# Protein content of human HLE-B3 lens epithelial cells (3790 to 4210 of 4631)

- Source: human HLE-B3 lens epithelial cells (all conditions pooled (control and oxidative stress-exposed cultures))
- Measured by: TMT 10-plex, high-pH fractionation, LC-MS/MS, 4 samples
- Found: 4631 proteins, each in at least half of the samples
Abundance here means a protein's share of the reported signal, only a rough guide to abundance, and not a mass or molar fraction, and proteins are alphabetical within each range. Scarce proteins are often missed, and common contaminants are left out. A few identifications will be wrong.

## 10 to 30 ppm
Aladin (AAAS) [Q9NRG9]; Lysophosphatidylserine lipase ABHD12 (ABHD12) [Q8N2K0]; Short-chain specific acyl-CoA dehydrogenase, mitochondrial (ACADS) [P16219]; Serine/threonine-protein phosphatase 6 regulatory ankyrin repeat subunit A (ANKRD28) [O15084]; Rho GTPase-activating protein 18 (ARHGAP18) [Q8N392]; Rho GDP-dissociation inhibitor 2 (ARHGDIB) [P52566]; Protein ARK2N (ARK2N) [Q96B23]; ARL14 effector protein (ARL14EP) [Q8N8R7]; ADP-ribosylation factor-like protein 8A (ARL8A) [Q96BM9]; Aryl hydrocarbon receptor nuclear translocator (ARNT) [P27540]; Beta-arrestin-2 (ARRB2) [P32121]; Cyclic AMP-dependent transcription factor ATF-7 (ATF7) [P17544].
ATP synthase F(0) complex subunit e, mitochondrial (ATP5ME) [P56385]; V-type proton ATPase subunit D (ATP6V1D) [Q9Y5K8]; Pre-mRNA-splicing factor SPF27 (BCAS2) [O75934]; Bcl-2-like protein 13 (BCL2L13) [Q9BXK5]; Transcription factor IIIB 90 kDa subunit (BRF1) [Q92994]; BRO1 domain-containing protein BROX (BROX) [Q5VW32]; BSD domain-containing protein 1 (BSDC1) [Q9NW68]; UPF0488 protein C8orf33 (C8orf33) [Q9H7E9]; Caspase-8 (CASP8) [Q14790]; Coiled-coil domain-containing protein 91 (CCDC91) [Q7Z6B0]; Cyclin-H (CCNH) [P51946]; Cdc42 effector protein 4 (CDC42EP4) [Q9H3Q1].
Threonylcarbamoyladenosine tRNA methylthiotransferase (CDKAL1) [Q5VV42]; Chromodomain-helicase-DNA-binding protein 1-like (CHD1L) [Q86WJ1]; Charged multivesicular body protein 6 (CHMP6) [Q96FZ7]; Chondroitin sulfate glucuronyltransferase (CHPF2) [Q9P2E5]; Inhibitor of nuclear factor kappa-B kinase subunit alpha (CHUK) [O15111]; Metal transporter CNNM4 (CNNM4) [Q6P4Q7]; Collagen alpha-2(I) chain (COL1A2) [P08123]; E3 ubiquitin-protein ligase COP1 (COP1) [Q8NHY2]; Ubiquinone biosynthesis protein COQ9, mitochondrial (COQ9) [O75208]; Cytochrome c oxidase assembly protein COX20, mitochondrial (COX20) [Q5RI15]; Beta/gamma crystallin domain-containing protein 1 (CRYBG1) [Q9Y4K1]; RNA polymerase II subunit A C-terminal domain phosphatase (CTDP1) [Q9Y5B0].
Dephospho-CoA kinase domain-containing protein (DCAKD) [Q8WVC6]; Peroxisomal 2,4-dienoyl-CoA reductase [(3E)-enoyl-CoA-producing] (DECR2) [Q9NUI1]; Putative ATP-dependent RNA helicase DHX57 (DHX57) [Q6P158]; Endoribonuclease Dicer (DICER1) [Q9UPY3]; Dynein axonemal heavy chain 9 (DNAH9/DNAH17) [Q9NYC9]; Protein DPCD (DPCD) [Q9BVM2]; Dysbindin (DTNBP1) [Q96EV8]; Nondiscriminating glutamyl-tRNA synthetase EARS2, mitochondrial (EARS2) [Q5JPH6]; Gamma-enolase (ENO2) [P09104]; Ephrin type-A receptor 5 (EPHA5) [P54756]; Ephrin type-B receptor 4 (EPHB4) [P54760]; Epoxide hydrolase 1 (EPHX1) [P07099].
Epidermal growth factor receptor kinase substrate 8-like protein 2 (EPS8L2) [Q9H6S3]; DNA repair endonuclease XPF (ERCC4) [Q92889]; Serine protease FAM111B (FAM111B) [Q6SJ93]; Protein FAM32A (FAM32A) [Q9Y421]; F-BAR domain only protein 2 (FCHO2) [Q0JRZ9]; Squalene synthase (FDFT1) [P37268]; Peptidyl-prolyl cis-trans isomerase FKBP7 (FKBP7) [Q9Y680]; FLYWCH family member 2 (FLYWCH2) [Q96CP2]; Formin-binding protein 1-like (FNBP1L) [Q5T0N5]; Protein farnesyltransferase subunit beta (FNTB) [P49356]; Plasma alpha-L-fucosidase (FUCA2) [Q9BTY2]; FUN14 domain-containing protein 2 (FUNDC2) [Q9BWH2].
GDP-fucose protein O-fucosyltransferase 4 (FUT11) [Q495W5]; GATA zinc finger domain-containing protein 1 (GATAD1) [Q8WUU5]; D-glucuronyl C5-epimerase (GLCE) [O94923]; Guanine nucleotide-binding protein G(i) subunit alpha-1 (GNAI1) [P63096]; Golgin subfamily A member 8C (GOLGA8CP/GOLGA8S/GOLGA8DP) [A6NN73]; Golgi phosphoprotein 3-like (GOLPH3L) [Q9H4A5]; Glutathione peroxidase 7 (GPX7) [Q96SL4]; Glycogen synthase kinase-3 beta (GSK3B) [P49841]; HAUS augmin-like complex subunit 5 (HAUS5) [O94927]; 3'-5' exoribonuclease HELZ2 (HELZ2) [Q9BYK8]; Huntingtin-interacting protein 1-related protein (HIP1R) [O75146]; Homeobox-containing protein 1 (HMBOX1) [Q6NT76].
3-hydroxy-3-methylglutaryl-coenzyme A reductase (HMGCR) [P04035]; (3R)-3-hydroxyacyl-CoA dehydrogenase (HSD17B8) [Q92506]; Isopentenyl-diphosphate Delta-isomerase 1 (IDI1) [Q13907]; Interferon-induced protein with tetratricopeptide repeats 3 (IFIT3) [O14879]; NF-kappa-B essential modulator (IKBKG) [Q9Y6K9]; Protein IMPACT (IMPACT) [Q9P2X3]; Protein jagged-1 (JAG1) [P78504]; E3 ubiquitin-protein ligase KCMF1 (KCMF1) [Q9P0J7]; Kinesin-like protein KIF13A (KIF13A) [Q9H1H9]; Kin of IRRE-like protein 1 (KIRREL1) [Q96J84]; Small kinetochore-associated protein (KNSTRN) [Q9Y448]; Trans-3-hydroxy-L-proline dehydratase (L3HYPDH) [Q96EM0].
Leukocyte receptor cluster member 8 (LENG8) [Q96PV6]; Protein lin-54 homolog (LIN54) [Q6MZP7]; LLGL scribble cell polarity complex component 2 (LLGL2) [Q6P1M3]; Leucine-rich repeat-containing protein 1 (LRRC1) [Q9BTT6]; Leucine-rich repeat flightless-interacting protein 2 (LRRFIP2) [Q9Y608]; LYR motif-containing protein 4 (LYRM4) [Q9HD34]; Lysosomal alpha-mannosidase (MAN2B1) [O00754]; Dual specificity mitogen-activated protein kinase kinase 7 (MAP2K7) [O14733]; Microtubule-associated protein 6 (MAP6) [Q96JE9]; E3 ubiquitin-protein ligase MARCHF5 (MARCHF5) [Q9NX47]; Mediator of RNA polymerase II transcription subunit 13-like (MED13L) [Q71F56]; Mediator of RNA polymerase II transcription subunit 19 (MED19) [A0JLT2].
Menin (MEN1) [O00255]; Corrinoid adenosyltransferase MMAB (MMAB) [Q96EY8]; Mannose-6-phosphate isomerase (MPI) [P34949]; Large ribosomal subunit protein mL37 (MRPL37) [Q9BZE1]; Large ribosomal subunit protein mL55 (MRPL55) [Q7Z7F7]; Small ribosomal subunit protein uS10m (MRPS10) [P82664]; Small ribosomal subunit protein bS6m (MRPS6) [P82932]; Phosphatidylinositol-3,5-bisphosphate 3-phosphatase MTMR3 (MTMR3/MTMR4) [Q13615]; Myotubularin-related protein 9 (MTMR9) [Q96QG7]; Methionine synthase (MTR) [Q99707]; Protein arginine methyltransferase NDUFAF7, mitochondrial (NDUFAF7) [Q7L592]; Nebulin (NEB) [P20929].
Nuclear envelope integral membrane protein 1 (NEMP1) [O14524]; NFATC2-interacting protein (NFATC2IP) [Q8NCF5]; Nuclear factor 1 A-type (NFIA) [Q12857]; NPC intracellular cholesterol transporter 1 (NPC1) [O15118]; Probable aminopeptidase NPEPL1 (NPEPL1) [Q8NDH3]; Optic atrophy 3 protein (OPA3) [Q9H6K4]; Oxysterol-binding protein-related protein 3 (OSBPL3) [Q9H4L5]; Endoplasmic reticulum protein SC65 (P3H4) [Q92791]; Presenilin-associated rhomboid-like protein, mitochondrial (PARL) [Q9H300]; Protein mono-ADP-ribosyltransferase PARP12 (PARP12) [Q9H0J9]; mRNA (2'-O-methyladenosine-N(6)-)-methyltransferase (PCIF1) [Q9H4Z3]; GPI-anchor transamidase component PIGS (PIGS) [Q96S52].
Membrane-associated tyrosine- and threonine-specific cdc2-inhibitory kinase (PKMYT1) [Q99640]; Putative phospholipase B-like 2 (PLBD2) [Q8NHP8]; 1-phosphatidylinositol 4,5-bisphosphate phosphodiesterase beta-4 (PLCB4) [Q15147]; Patatin-like phospholipase domain-containing protein 6 (PNPLA6) [Q8IY17]; DNA polymerase beta (POLB) [P06746]; Serine/threonine-protein phosphatase 6 catalytic subunit (PPP6C) [O00743]; Serine/threonine-protein phosphatase 6 regulatory subunit 1 (PPP6R1) [Q9UPN7]; Periodic tryptophan protein 1 homolog (PWP1) [Q13610]; Sulfhydryl oxidase 1 (QSOX1) [O00391]; Rab11 family-interacting protein 1 (RAB11FIP1/RAB11FIP2) [Q6WKZ4]; Rab-like protein 6 (RABL6) [Q3YEC7]; Putative RNA-binding protein 15B (RBM15B) [Q8NDT2].
RNA-binding protein 45 (RBM45) [Q8IUH3]; Reticulocalbin-3 (RCN3) [Q96D15]; Receptor expression-enhancing protein 3 (REEP3) [Q6NUK4]; Reticulophagy regulator 3 (RETREG3) [Q86VR2]; MHC class II regulatory factor RFX1 (RFX1) [P22670]; Serine/threonine-protein kinase RIO1 (RIOK1) [Q9BRS2]; E3 ubiquitin-protein ligase RNF25 (RNF25) [Q96BH1]; Tyrosine-protein kinase transmembrane receptor ROR2 (ROR2/ROR1) [Q01974]; Large ribosomal subunit protein P2 (RPLP2) [P05387]; Ribonuclease P protein subunit p30 (RPP30) [P78346]; RUN and FYVE domain-containing protein 2 (RUFY2) [Q8WXA3]; Protein S100-A16 (S100A16) [Q96FQ6].
Myotubularin-related protein 5 (SBF1) [O95248]; Sex comb on midleg-like protein 2 (SCML2) [Q9UQR0]; Sentrin-specific protease 7 (SENP7) [Q9BQF6]; Serpin B8 (SERPINB8) [P50452]; NAD-dependent protein deacetylase sirtuin-2 (SIRT2) [Q8IXJ6]; Neutral amino acid transporter A (SLC1A4) [P43007]; Equilibrative nucleoside transporter 1 (SLC29A1) [Q99808]; Sodium-dependent multivitamin transporter (SLC5A6) [Q9Y289]; Synaptosomal-associated protein 29 (SNAP29) [O95721]; Sorting nexin-18 (SNX18) [Q96RF0]; Son of sevenless homolog 1 (SOS1) [Q07889]; Transcription factor Sp3 (SP3) [Q02447].
SPRY domain-containing protein 7 (SPRYD7) [Q5W111]; S1 RNA-binding domain-containing protein 1 (SRBD1) [Q8N5C6]; Signal transducer and activator of transcription 5B (STAT5B) [P51692]; Syntaxin-binding protein 1 (STXBP1) [P61764]; Sulfite oxidase, mitochondrial (SUOX) [P51687]; Nesprin-1 (SYNE1) [Q8NF91]; Transcriptional adapter 2-beta (TADA2B) [Q86TJ2]; Transcription initiation factor TFIID subunit 5 (TAF5) [Q15542]; TAF5-like RNA polymerase II p300/CBP-associated factor-associated factor 65 kDa subunit 5L (TAF5L) [O75529]; Transmembrane anterior posterior transformation protein 1 homolog (TAPT1) [Q6NXT6]; TBC1 domain family member 5 (TBC1D5) [Q92609]; Tubulin-specific chaperone C (TBCC) [Q15814].
Tubulin-specific chaperone E (TBCE) [Q15813]; TRPM8 channel-associated factor 1 (TCAF1) [Q9Y4C2]; Testis-expressed protein 264 (TEX264) [Q9Y6I9]; Probable tRNA(His) guanylyltransferase (THG1L) [Q9NWX6]; Transmembrane protein 209 (TMEM209) [Q96SK2]; Transmembrane protein 65 (TMEM65) [Q6PI78]; Trimethyllysine dioxygenase, mitochondrial (TMLHE) [Q9NVH6]; Thioredoxin-related transmembrane protein 4 (TMX4) [Q9H1E5]; Tensin-1 (TNS1) [Q9HBL0]; TOM1-like protein 2 (TOM1L2) [Q6ZVM7]; TOX high mobility group box family member 4 (TOX4) [O94842]; Transformer-2 protein homolog alpha (TRA2A) [Q13595].
TraB domain-containing protein (TRABD) [Q9H4I3]; Trafficking protein particle complex subunit 12 (TRAPPC12) [Q8WVT3]; Tripartite motif-containing protein 5 (TRIM5) [Q9C035]; tRNA (adenine(58)-N(1))-methyltransferase non-catalytic subunit TRM6 (TRMT6) [Q9UJA5]; Tetratricopeptide repeat protein 9C (TTC9C) [Q8N5M4]; Ubiquitin-associated domain-containing protein 2 (UBAC2) [Q8NBM4]; Ubiquitin conjugation factor E4 B (UBE4B) [O95155]; Upstream-binding protein 1 (UBP1) [Q9NZI7]; Ubiquitin carboxyl-terminal hydrolase 33 (USP33) [Q8TEY7]; Vesicle-associated membrane protein 4 (VAMP4) [O75379]; Spermatogenesis-defective protein 39 homolog (VIPAS39) [Q9H9C1]; Vitamin K epoxide reductase complex subunit 1-like protein 1 (VKORC1L1) [Q8N0U8].
Vacuolar protein sorting-associated protein 41 homolog (VPS41) [P49754]; Vacuolar protein sorting-associated protein 72 homolog (VPS72) [Q15906]; WD repeat-containing protein 75 (WDR75) [Q8IWA0]; WD repeat domain-containing protein 83 (WDR83) [Q9BRX9]; DNA repair protein complementing XP-C cells (XPC) [Q01831]; YTH domain-containing family protein 1 (YTHDF1) [Q9BYJ9]; Zinc finger CCCH domain-containing protein 7A (ZC3H7A) [Q8IWR0]; Zinc finger CCCH domain-containing protein 8 (ZC3H8) [Q8N5P1]; Zinc finger E-box-binding homeobox 2 (ZEB2) [O60315]; Zinc finger FYVE domain-containing protein 16 (ZFYVE16) [Q7Z3T8]; Abscission/NoCut checkpoint regulator (ZFYVE19) [Q96K21]; Zinc finger protein 30 (ZNF30) [P17039].
Zinc finger protein 384 (ZNF384/ZNF362) [Q8TF68].

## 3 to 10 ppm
Peroxisomal acyl-coenzyme A oxidase 3 (ACOX3) [O15254]; Adhesion G protein-coupled receptor L3 (ADGRL3) [Q9HAR2]; N(4)-(beta-N-acetylglucosaminyl)-L-asparaginase (AGA) [P20933]; Succinate-semialdehyde dehydrogenase, mitochondrial (ALDH5A1) [P51649]; Alsin (ALS2) [Q96Q42]; AMP deaminase 2 (AMPD2) [Q01433]; Ankyrin-3 (ANK3) [Q12955]; Anthrax toxin receptor 1 (ANTXR1) [Q9H6X2]; Amyloid beta precursor like protein 2 (APLP2) [Q06481]; Arf-GAP with Rho-GAP domain, ANK repeat and PH domain-containing protein 1 (ARAP1) [Q96P48]; Arfaptin-1 (ARFIP1) [P53367]; Rho GTPase-activating protein 12 (ARHGAP12) [Q8IWW6]; Rho GTPase-activating protein 23 (ARHGAP23) [Q9P227]; Splicing regulator ARVCF (ARVCF) [O00192]; ATR-interacting protein (ATRIP) [Q8WXE1]; Bromodomain adjacent to zinc finger domain protein 2A (BAZ2A) [Q9UIF9]; Basal cell adhesion molecule (BCAM) [P50895]; Branched-chain alpha-ketoacid dehydrogenase kinase (BCKDK) [O14874]; Bromodomain-containing protein 9 (BRD9) [Q9H8M2]; Peregrin (BRPF1) [P55201]; Mitotic checkpoint serine/threonine-protein kinase BUB1 (BUB1) [O43683]; UPF0489 protein C5orf22 (C5orf22) [Q49AR2]; Splicing factor C9orf78 (C9orf78) [Q9NZ63].
Calpain small subunit 1 (CAPNS1) [P04632]; Caveolae-associated protein 3 (CAVIN3) [Q969G5]; Coiled-coil domain-containing protein 43 (CCDC43) [Q96MW1]; Cyclin-A2 (CCNA2) [P20248]; CD2 antigen cytoplasmic tail-binding protein 2 (CD2BP2) [O95400]; Membrane cofactor protein (CD46) [P15529]; CD99 antigen (CD99) [P14209]; CCAAT/enhancer-binding protein beta (CEBPB) [P17676]; Centrosomal protein of 78 kDa (CEP78) [Q5JTW2]; Bis(monoacylglycero)phosphate synthase CLN5 (CLN5) [O75503]; Ceroid-lipofuscinosis neuronal protein 6 (CLN6) [Q9NWW5]; Cordon-bleu protein-like 1 (COBLL1) [Q53SF7]; Coilin (COIL) [P38432]; COMM domain-containing protein 4 (COMMD4) [Q9H0A8]; Quinone oxidoreductase (CRYZ) [Q08257]; CBP80/20-dependent translation initiation factor (CTIF) [O43310]; Disabled homolog 2-interacting protein (DAB2IP/RASAL2) [Q5VWQ8]; Dolichyl-diphosphooligosaccharide--protein glycosyltransferase subunit DAD1 (DAD1) [P61803]; Lipoamide acyltransferase component of branched-chain alpha-keto acid dehydrogenase complex, mitochondrial (DBT) [P11182]; DDB1- and CUL4-associated factor 13 (DCAF13) [Q9NV06]; N(G),N(G)-dimethylarginine dimethylaminohydrolase 1 (DDAH1) [O94760]; Protein DDI1 homolog 2 (DDI2) [Q5TDH0]; DENN domain-containing protein 4C (DENND4C) [Q5VZ89].
Delta(24)-sterol reductase (DHCR24) [Q15392]; Deoxyhypusine synthase (DHPS) [P49366]; 2-oxoadipate dehydrogenase complex component E1 (DHTKD1) [Q96HY7]; ATP-dependent RNA helicase DHX33 (DHX33) [Q9H6R0]; Disks large homolog 5 (DLG5) [Q8TDM6]; DnaJ homolog subfamily A member 3, mitochondrial (DNAJA3) [Q96EY1]; Dynamin-3 (DNM3) [Q9UQ16]; Dystrobrevin beta (DTNB/DTNA) [O60941]; tRNA-dihydrouridine(16/17) synthase [NAD(P)(+)]-like (DUS1L) [Q6P1R4]; Dual specificity tyrosine-phosphorylation-regulated kinase 1A (DYRK1A) [Q13627]; Evolutionarily conserved signaling intermediate in Toll pathway, mitochondrial (ECSIT) [Q9BQ95]; EH domain-containing protein 3 (EHD3) [Q9NZN3]; EARP and GARP complex-interacting protein 1 (EIPR1) [Q53HC9]; RNA polymerase II elongation factor ELL (ELL) [P55199]; Ectonucleotide pyrophosphatase/phosphodiesterase family member 1 (ENPP1) [P22413]; Ectopic P granules protein 5 homolog (EPG5) [Q9HCE0]; Ephrin type-B receptor 2 (EPHB2) [P29323]; Epidermal growth factor receptor kinase substrate 8 (EPS8) [Q12929]; ERO1-like protein beta (ERO1B) [Q86YB8]; Exocyst complex component 6B (EXOC6B) [Q9Y2D4]; Exostosin-1 (EXT1) [Q16394]; Acyl-CoA (8-3)-desaturase (FADS1) [O60427]; Filamin-binding LIM protein 1 (FBLIM1) [Q8WUP2].
F-box/LRR-repeat protein 18 (FBXL18) [Q96ME1]; F-BAR and double SH3 domains protein 2 (FCHSD2) [O94868]; Fidgetin-like protein 1 (FIGNL1) [Q6PIW4]; N-acetylgalactosamine kinase (GALK2) [Q01415]; Glycine amidinotransferase, mitochondrial (GATM) [P50440]; Gap junction alpha-1 protein (GJA1) [P17302]; Guanine nucleotide-binding protein G(o) subunit alpha (GNAO1) [P09471]; Guanine nucleotide-binding protein subunit beta-4 (GNB4) [Q9HAV0]; Beta-adrenergic receptor kinase 1 (GRK2) [P25098]; 5-taurinomethyluridine-[tRNA] synthase subunit GTPB3, mitochondrial (GTPBP3) [Q969Y2]; Guanylate kinase (GUK1) [Q16774]; PTB domain-containing engulfment adapter protein 1 (GULP1) [Q9UBP9]; Histidine--tRNA ligase, mitochondrial (HARS2) [P49590]; Histone deacetylase 3 (HDAC3) [O15379]; HEAT repeat-containing protein 6 (HEATR6) [Q6AI08]; 3-hydroxyisobutyrate dehydrogenase, mitochondrial (HIBADH) [P31937]; Putative HLA class I histocompatibility antigen, alpha chain H (HLA-H) [P01893]; Heat shock 70 kDa protein 13 (HSPA13) [P48723]; Huntingtin (HTT) [P42858]; Intraflagellar transport protein 81 homolog (IFT81) [Q8WYA0]; Immunoglobulin-binding protein 1 (IGBP1) [P78318]; Insulin-like growth factor-binding protein 7 (IGFBP7) [Q16270]; Inhibitor of growth protein 2 (ING2) [Q9H160].
Insulin receptor substrate 2 (IRS2) [Q9Y4H2]; Integrin alpha-4 (ITGA4) [P13612]; Kinesin-like protein KIF1C (KIF1C) [O43896]; Lysine-rich nucleolar protein 1 (KNOP1) [Q1ED39]; LIM and cysteine-rich domains protein 1 (LMCD1) [Q9NZU5]; Lon protease homolog 2, peroxisomal (LONP2) [Q86WA8]; MAP kinase-activating death domain protein (MADD) [Q8WXG6]; Microtubule-associated protein 2 (MAP2) [P11137]; Target of rapamycin complex 2 subunit MAPKAP1 (MAPKAP1) [Q9BPZ7]; Methionine--tRNA ligase, mitochondrial (MARS2) [Q96GW9]; MAP3K12-binding inhibitory protein 1 (MBIP) [Q9NS73]; Microspherule protein 1 (MCRS1) [Q96EZ8]; Mediator of RNA polymerase II transcription subunit 22 (MED22) [Q15528]; Ribosome assembly protein METTL17, mitochondrial (METTL17) [Q9H7H0]; Mitofusin-1 (MFN1) [Q8IWA4]; Mitochondrial genome maintenance exonuclease 1 (MGME1) [Q9BQP7]; E3 ubiquitin-protein ligase Midline-1 (MID1) [O15344]; Mitochondrial intermediate peptidase (MIPEP) [Q99797]; MIT domain-containing protein 1 (MITD1) [Q8WV92]; Multiple myeloma tumor-associated protein 2 (MMTAG2) [Q9BU76]; MORC family CW-type zinc finger protein 3 (MORC3) [Q14149]; M-phase phosphoprotein 8 (MPHOSPH8) [Q99549]; MAGUK p55 subfamily member 2 (MPP2) [Q14168].
Large ribosomal subunit protein uL24m (MRPL24) [Q96A35]; Small ribosomal subunit protein mS34 (MRPS34) [P82930]; Microtubule cross-linking factor 2 (MTCL2) [O94964]; 5-formyltetrahydrofolate cyclo-ligase (MTHFS) [P49914]; Myotubularin-related protein 12 (MTMR12) [Q9C0I1]; Nuclear factor 1 B-type (NFIB) [O00712]; Nuclear transcription factor Y subunit alpha (NFYA) [P23511]; Nuclear transcription factor Y subunit gamma (NFYC) [Q13952]; Nucleoside diphosphate kinase homolog 7 (NME7) [Q9Y5B8]; Non-structural maintenance of chromosomes element 4 homolog A (NSMCE4A) [Q9NXX6]; Oxidized purine nucleoside triphosphate hydrolase (NUDT1) [P36639]; ADP-ribose glycohydrolase OARD1 (OARD1) [Q9Y530]; Occludin (OCLN) [Q16625]; Origin recognition complex subunit 6 (ORC6) [Q9Y5N6]; Oxysterol-binding protein-related protein 6 (OSBPL6) [Q9BZF3]; Osteopetrosis-associated transmembrane protein 1 (OSTM1) [Q86WC4]; Pannexin-1 (PANX1) [Q96RD7]; Pre-B-cell leukemia transcription factor 2 (PBX2) [P40425]; Programmed cell death protein 6 (PDCD6) [O75340]; Programmed cell death protein 7 (PDCD7) [Q8N8D1]; Peroxisomal biogenesis factor 3 (PEX3) [P56589]; Phosphatidylinositol 5-phosphate 4-kinase type-2 alpha (PIP4K2A) [P48426]; Plakophilin-2 (PKP2) [Q99959].
Phospholipase D2 (PLD2) [O14939]; DNA-directed RNA polymerase III subunit RPC1 (POLR3A) [O14802]; POU domain, class 2, transcription factor 1 (POU2F1) [P14859]; Periphilin-1 (PPHLN1) [Q8NEY8]; Protein phosphatase 1A (PPM1A) [P35813]; Prolyl endopeptidase-like (PREPL) [Q4J6C6]; DNA primase small subunit (PRIM1) [P49642]; Dihydropteridine reductase (QDPR) [P09417]; Ras-related protein Rab-2B (RAB2B) [Q8WUD1]; Ras-related protein Rab-9A (RAB9A) [P51151]; RNA binding protein fox-1 homolog 2 (RBFOX2/RBFOX1) [O43251]; ATP-dependent DNA helicase Q4 (RECQL4) [O94761]; ATP-dependent DNA helicase Q5 (RECQL5) [O94762]; RNA exonuclease 1 homolog (REXO1) [Q8N1G1]; Regulator of G-protein signaling 19 (RGS19) [P49795]; E3 ubiquitin-protein ligase RING1 (RING1) [Q06587]; RAD50-interacting protein 1 (RINT1) [Q6NUQ1]; E3 ubiquitin-protein ligase RNF167 (RNF167) [Q9H6Y7]; Retinoic acid receptor RXR-beta (RXRB) [P28702]; Epimerase family protein SDR39U1 (SDR39U1) [Q9NRG7]; Thioredoxin reductase-like selenoprotein T (SELENOT) [P62341]; Sentrin-specific protease 3 (SENP3) [Q9H4L4]; Septin-6 (SEPTIN6) [Q14141].
Leucine-rich repeat protein SHOC-2 (SHOC2) [Q9UQ13]; S-phase kinase-associated protein 2 (SKP2) [Q13309]; Long-chain fatty acid transport protein 1 (SLC27A1) [Q6PCB7]; Solute carrier family 35 member F6 (SLC35F6) [Q8N357]; Mothers against decapentaplegic homolog 2 (SMAD2) [Q15796]; Stromal membrane-associated protein 2 (SMAP2) [Q8WU79]; Smoothelin (SMTN) [P53814]; Sorting nexin-17 (SNX17) [Q15036]; Sorting nexin-8 (SNX8) [Q9Y5X2]; Ankyrin repeat domain-containing protein SOWAHC (SOWAHC) [Q53LP3]; Maspardin (SPG21) [Q9NZD8]; Spindlin-4 (SPIN4) [Q56A73]; Signal transducing adapter molecule 1 (STAM) [Q92783]; Serine/threonine-protein kinase 38 (STK38) [Q15208]; Stomatin (STOM) [P27105]; Syntaxin-1B (STX1B) [P61266]; Pre-mRNA-splicing factor SYF2 (SYF2) [O95926]; Transcription initiation factor TFIID subunit 7 (TAF7) [Q15545]; Phosphatidate cytidylyltransferase, mitochondrial (TAMM41) [Q96BW9]; T-complex protein 11-like protein 1 (TCP11L1) [Q9NUJ3]; Tyrosyl-DNA phosphodiesterase 2 (TDP2) [O95551]; Homeobox protein TGIF1 (TGIF1/TGIF2) [Q15583]; TRAF-interacting protein with FHA domain-containing protein A (TIFA) [Q96CG3].
Membralin (TMEM259) [Q4ZIN3]; TOM1-like protein 1 (TOM1L1) [O75674]; DNA topoisomerase 3-beta-1 (TOP3B) [O95985]; Tumor protein D52 (TPD52) [P55327]; Tumor necrosis factor receptor type 1-associated DEATH domain protein (TRADD) [Q15628]; Trafficking protein particle complex subunit 5 (TRAPPC5) [Q8IUR0]; Trafficking protein particle complex subunit 6B (TRAPPC6B) [Q86SZ2]; tRNA (guanine(37)-N(1))-methyltransferase (TRMT5) [Q32P41]; Transient receptor potential cation channel subfamily M member 7 (TRPM7) [Q96QT4]; Tetratricopeptide repeat protein 27 (TTC27) [Q6P3X3]; Tetratricopeptide repeat protein 7B (TTC7B) [Q86TV6]; TELO2-interacting protein 2 (TTI2) [Q6NXR4]; Gamma-tubulin complex component 4 (TUBGCP4) [Q9UGJ1]; Thioredoxin-like protein 4A (TXNL4A) [P83876]; Ubiquitin-conjugating enzyme E2 J1 (UBE2J1) [Q9Y385]; Ubinuclein-1 (UBN1) [Q9NPG3]; E3 ubiquitin-protein ligase UBR2 (UBR2) [Q8IWV8]; Upstream stimulatory factor 1 (USF1) [P22415]; Ubiquitin carboxyl-terminal hydrolase 16 (USP16) [Q9Y5T5]; Probable U3 small nucleolar RNA-associated protein 11 (UTP11) [Q9Y3A2]; Vascular endothelial zinc finger 1 (VEZF1) [Q14119]; Vacuolar protein sorting-associated protein 52 homolog (VPS52) [Q8N1B4]; WW domain-binding protein 4 (WBP4) [O75554].
WD repeat-containing protein 19 (WDR19) [Q8NEZ3]; WD repeat-containing protein 3 (WDR3) [Q9UNX4]; WD repeat-containing protein 62 (WDR62) [O43379]; Protein YIF1A (YIF1A) [O95070]; Zinc finger CCCH domain-containing protein 7B (ZC3H7B) [Q9UGR2]; Zinc finger protein 330 (ZNF330) [Q9Y3S2]; E3 SUMO-protein ligase ZNF451 (ZNF451) [Q9Y4E5]; Zinc finger protein 644 (ZNF644) [Q9H582]; Zinc finger protein 740 (ZNF740) [Q8NDX6].